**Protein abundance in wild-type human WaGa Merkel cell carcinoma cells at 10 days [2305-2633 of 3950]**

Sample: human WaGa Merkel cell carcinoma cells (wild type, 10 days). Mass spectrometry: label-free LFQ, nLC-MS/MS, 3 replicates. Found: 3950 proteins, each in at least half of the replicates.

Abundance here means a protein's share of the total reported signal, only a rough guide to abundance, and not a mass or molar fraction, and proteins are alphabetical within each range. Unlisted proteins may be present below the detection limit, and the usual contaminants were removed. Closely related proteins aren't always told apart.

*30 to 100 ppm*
- ABI1
- ACACA
- ACP2
- ADISSP
- AGL
- AKT1
- ALG5
- ANKRD28
- ARIH1
- ASCC2
- BPNT2
- BRD4
- CAMSAP3
- CD9
- CLNS1A
- CNOT10
- COQ6
- CREB1/ATF1
- CWC15
- DCAF7
- DECR1
- EEFSEC
- EHD1
- FLII
- FN3KRP
- GIGYF2
- GLS
- GLYR1
- GOLPH3
- HECTD4
- HINT3
- HMBS
- HSDL1
- IGSF8
- IRGQ
- LSM14B
- LYAR
- MACROD2
- MAP2K1
- MED24
- MGAT2
- MLH1
- MROH1
- MRPL1
- MRPL4
- MRPS26
- MSH3
- MUC1
- MYCBP2
- MYO1D
- NOL9
- NUP37
- PAK1
- PCYT1A/PCYT1B
- PIGK
- PIGU
- POGLUT1
- POLE3
- POLR2G
- POLR3C
- POU4F3
- PPM1B
- PRPF39
- PSME4
- PTK2
- PTP4A1
- PTPN23
- PUM3
- QRICH1
- RAB27A
- RBPJ
- RELA
- RELCH
- RHEB
- RRP1B
- RRP9
- S100A14
- SAP30BP
- SCG5
- SEC24B
- SETD3
- SIGMAR1
- SSU72
- TFAP2B
- TIMM17B
- TIMM23/TIMM23B
- TMEM70
- TSG101
- TXLNG
- UBA5
- UBQLN2
- VPS13C
- VPS36
- VPS50
- WDR33
- WDR5
- ZC3HAV1L

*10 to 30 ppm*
- AARSD1
- ACADSB
- ADD1
- ADD2
- AGFG1
- ALG6
- ALG9
- APIP
- APOOL
- ARFIP2
- ARGLU1
- ARL1
- ARL2
- ARMC8
- ARMT1
- ATG4B
- ATL3
- ATP6AP1
- ATP6V0A2
- ATP6V1D
- ATP6V1F
- ATP6V1G1
- ATP6V1G2
- ATXN7L3B
- B2M
- BACC1
- BCL2L13
- BCS1L
- BMS1
- BRD2
- BRK1
- C2CD5
- C8orf82
- CCDC90B
- CD2BP2
- CEBPZ
- CERS2
- CFAP20
- CHD3
- CHMP1A
- CHMP4A
- CIAPIN1
- CLCN3
- CLUH
- CMSS1
- CNOT3
- COMMD10
- CPNE2
- CREG1
- CTPS2
- DCAF16
- DDI2
- DDX41
- DHODH
- DNAJC17
- DNAJC2
- DNPEP
- DUSP23
- EDC3
- EMC4
- EP300/CREBBP
- ERMP1
- ETHE1
- EXOC2
- EXOC5
- FAM91A1
- FIBP
- FNTA
- FRYL
- GID8
- GPALPP1
- GPD1L
- GPX4
- GSK3A
- HAX1
- HDGFL3
- HELLS
- HMG20A
- HSPA12A
- HSPA14
- HYPK
- IAH1
- IFT27
- INTS6
- IPO11
- ISOC1
- KHDRBS3
- KIN
- KPNA4
- LAMB1
- LONRF2
- LRRC57
- LRRFIP1
- LSG1
- MADD
- MAGEA9
- MAPK14
- MAPK3
- MAPRE2
- MAT2B
- MBOAT7
- MED1
- MIEN1
- MIX23
- MLYCD
- MMAB
- MRPL15
- MRPL39
- MRPL46
- MRPS17
- MRPS18B
- MRPS23
- MRPS34
- MT-CO1
- MTX3
- MVD
- MYO19
- NARS2
- NBAS
- NBEA
- NBN
- NCAPH
- NCBP2
- NDRG3
- NDUFA11
- NDUFA5
- NDUFB1
- NDUFB5
- NDUFB8
- NDUFB9
- NDUFS7
- NDUFS8
- NEK9
- NENF
- NFS1
- NFYC
- NHERF1
- NOC3L
- NSA2
- NUDT1
- NUP58
- NUP88
- ORC3
- PAK1IP1
- PAXBP1
- PCID2
- PCSK1N
- PDE6D
- PDP1
- PHYHIPL
- PLA2G15
- PLCB3
- PLXNB2
- PML
- PMM2
- POLR2D
- POU2F1/POU2F3
- PPIH
- PPP2R5C
- PPP6R1
- PPWD1
- PRTFDC1
- PRUNE2
- PTPRG
- PTRH2
- RAB35
- RAB3IP
- RAB5A
- RAB5B
- RBBP6
- RBM28
- RBP7
- REEP5
- RIC8A
- RLIG1
- RNF214
- RPF2
- RPL7L1
- RRAGA
- RRAGC/RRAGD
- SCAMP4
- SDF2L1
- SDHD
- SEC23A
- SELENOF
- SEPHS2
- SEPTIN8
- SERINC1
- SHPK
- SLC25A19
- SLC25A33
- SLC4A1AP
- SMPD1
- SNAPIN
- SNX27
- SPCS1
- SRR
- STARD10
- STRN
- STUB1
- SV2A
- SYNJ2BP
- TBCE
- TDP2
- TDRKH
- TERF2
- TFCP2
- TMEM106B
- TMEM245
- TMEM30A
- TMOD3
- TMTC3
- TNPO3
- TOMM34
- TOR1A
- TTC19
- UBE2Z
- UBE4B
- UBR5
- UGDH
- UQCC2
- USP48
- VKORC1L1
- VPS28
- VWA5B2
- WAC
- WDFY1
- WDR11
- WDR48
- YTHDC1
- ZNF428
- ZNF512